Title: CCP2 Cysteine proteinase 2 in Zea mays

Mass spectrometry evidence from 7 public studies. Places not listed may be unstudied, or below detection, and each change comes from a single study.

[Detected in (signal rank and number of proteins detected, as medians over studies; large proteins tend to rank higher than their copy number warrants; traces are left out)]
• root | rank 210 of 1000 (3 studies, 200 to 240)

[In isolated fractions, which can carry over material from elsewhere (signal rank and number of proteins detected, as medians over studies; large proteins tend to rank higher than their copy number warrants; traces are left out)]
• root apoplast, apoplastic fluid | rank 13 of 1200 (1 study)
• root, soluble fraction | rank 100 of 1100 (1 study)
• leaf, depleted of abundant proteins | rank 220 of 2100 (1 study)

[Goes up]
• callus induced from immature embryo (one month) vs immature embryo, in callus induced in culture from immature zygotic embryos of maize Tuxpeño VS-535 vs immature zygotic embryos of maize Tuxpeño VS-535: quantified only in Callus from immature (n=3)
• drought (10 days) vs well-watered, in inbred B73, in RuBisCO-depleted leaf extracts of maize inbred B73: 1.9× (n=3)